RFC1 (Replication factor C subunit 1), Cavia porcellus

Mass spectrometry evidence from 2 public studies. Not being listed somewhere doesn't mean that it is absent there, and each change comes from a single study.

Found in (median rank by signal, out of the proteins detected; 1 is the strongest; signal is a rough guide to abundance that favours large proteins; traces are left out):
* sclera  no. 1800 of 6100 (1 study)
* retina  no. 2500 of 6600 (1 study)
* choroid  no. 2800 of 6700 (1 study)

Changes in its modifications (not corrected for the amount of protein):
* S308 phosphorylation (XP_013009784.1): left ventricle free wall of guinea pig hearts | aortic constriction plus isoproterenol heart failure vs sham control | 1.9-fold higher (n=4)